# Mus musculus Fitm1 (Fat storage-inducing transmembrane protein 1) [Q91V79]

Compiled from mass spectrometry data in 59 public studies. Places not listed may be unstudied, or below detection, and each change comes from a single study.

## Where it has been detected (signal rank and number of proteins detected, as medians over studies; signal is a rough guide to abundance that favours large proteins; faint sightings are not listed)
- tibialis anterior muscle [#270 of 2500 (2 studies, 230 to 320)]
- triceps brachii muscle [#260 of 2000 (1 study)]
- gastrocnemius muscle [#370 of 3400 (5 studies, 250 to 580)]
- skeletal muscle fibers [#290 of 1500 (3 studies, 260 to 1000)]
- soleus muscle [#560 of 4800 (5 studies, 180 to 1600)]
- extensor digitorum longus muscle [#520 of 3400 (2 studies, 200 to 840)]
- skeletal muscle [#590 of 3500 (14 studies, middle half 330 to 1000)]
- right ventricle [#940 of 4800 (2 studies, 750 to 1100)]
- left ventricle [#1000 of 4700 (4 studies, 670 to 1400)]
- quadriceps muscle [#810 of 3100 (3 studies, 450 to 1000)]
- cardiomyocytes [#1000 of 1800 (3 studies, 570 to 4100)]
- muscle [#1300 of 2200 (2 studies, 390 to 2200)]
- flexor digitorum brevis muscle [#1200 of 1700 (1 study)]
- heart [#2000 of 4700 (15 studies, middle half 1800 to 2500)]
- rectus femoris muscle [#1600 of 2700 (1 study)]
- brown adipose tissue [#2300 of 5200 (2 studies, 1900 to 2700)]
- muscle stem cells [#3000 of 6900 (1 study)]

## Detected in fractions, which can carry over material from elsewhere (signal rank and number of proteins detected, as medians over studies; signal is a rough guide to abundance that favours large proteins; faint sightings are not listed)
- skeletal muscle, insoluble fraction [#130 of 1800 (1 study)]
- skeletal muscle, soluble fraction [#300 of 3100 (1 study)]
- gastrocnemius muscle, soluble fraction [#970 of 4300 (1 study)]

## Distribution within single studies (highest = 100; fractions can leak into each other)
- skeletal muscle 100, heart 14, bone marrow 8

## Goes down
- voluntary wheel running vs sedentary, female mice at ZT4 [biceps femoris muscle of young mice]: 2× (n=3)
- germline Ucp1 knockout vs wild type [brown adipose tissue of adult mice]: 4.2× (n=8)
- COX10 knockout vs wild type [gastrocnemius muscle of adult male mice]: 2.1× (n=3)
- Pkp2 conditional knockout vs control [right ventricle of mice]: 1.8× (n=5)

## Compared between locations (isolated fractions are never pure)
- type IIb vs type I fibers [myosin-heavy-chain-immunolabeled, laser-microdissected skeletal muscle fibers from soleus and tibialis anterior of wild-type mice]: 2.4× higher (n=15)
- type IIx vs type I fibers [myosin-heavy-chain-immunolabeled, laser-microdissected skeletal muscle fibers from soleus and tibialis anterior of wild-type mice]: 1.7× higher (n=13)